Saccharomyces cerevisiae Glutathione transferase 3 (GTT3)

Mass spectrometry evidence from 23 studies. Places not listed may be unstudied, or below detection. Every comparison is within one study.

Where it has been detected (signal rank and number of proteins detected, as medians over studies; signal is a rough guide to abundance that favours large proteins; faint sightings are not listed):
- cultured cells — #2100 of 3700 (17 studies, middle half 1900 to 2300)

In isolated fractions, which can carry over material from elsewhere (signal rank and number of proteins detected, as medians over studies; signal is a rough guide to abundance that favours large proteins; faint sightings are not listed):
- cultured cells, ER membranes, Elo3 immunoisolation — #140 of 2100 (1 study)
- cultured cells, ER membranes, Rtn1 immunoisolation — #340 of 2300 (1 study)
- cultured cells, 6,000 g pellet — #730 of 4000 (1 study)
- cultured cells, carbonate-washed membranes — #690 of 2900 (1 study)
- cultured cells, mitochondria — #880 of 3000 (1 study)

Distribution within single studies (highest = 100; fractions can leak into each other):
- fractions of cultured cells: ER membranes, Rtn1 immunoisolation 100, carbonate-washed membranes 55, crude membranes 21, whole 12
- fractions of cultured cells: 6,000 g pellet 100, 3,000 g pellet 35, 12,000 g pellet 26, 1,000 g pellet 23, down to 24,000 g pellet 1

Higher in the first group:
- nitrogen limitation (C/N 30) vs carbon limitation — Saccharomyces cerevisiae chemostat cultures at dilution rate 0.2 per hour — 1.7-fold (n=2)
- nitrogen limitation (C/N 50) vs carbon limitation — Saccharomyces cerevisiae chemostat cultures at dilution rate 0.2 per hour — 1.7-fold (n=2)

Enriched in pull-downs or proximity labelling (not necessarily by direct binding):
- ALFA-tagged Lcb1 pull-down vs untagged control pull-down — anti-ALFA pull-downs from Saccharomyces cerevisiae cells — 2.6-fold (n=3)

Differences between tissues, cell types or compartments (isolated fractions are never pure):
- Elo3-isolated ER membranes vs whole cell lysate — Saccharomyces cerevisiae cells expressing Elo3 bait grown in SCD complete medium — 22-fold higher (n=3)
- Rtn1-isolated ER membranes vs whole cell lysate — Saccharomyces cerevisiae cells expressing Rtn1 bait grown in SCD complete medium — 11-fold higher (n=3)

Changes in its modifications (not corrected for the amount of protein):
- S116 phosphorylation (P39996): 8 days of starvation vs exponential growth, both untreated — Saccharomyces cerevisiae cells grown in SD medium — 3.4-fold lower (n=3)
- S116 phosphorylation (P39996): starvation vs exponential growth — Saccharomyces cerevisiae BY4741 cells — 7.9-fold lower (n=2)
- S150 phosphorylation (P39996): nitrogen starvation vs exponential growth, wild type — Saccharomyces cerevisiae wild-type cells grown in synthetic dextrose complete medium — 1.5-fold higher (n=6)
- S72 phosphorylation (P39996): nitrogen starvation vs exponential growth, wild type — Saccharomyces cerevisiae wild-type cells grown in synthetic dextrose complete medium — 1.5-fold lower (n=6)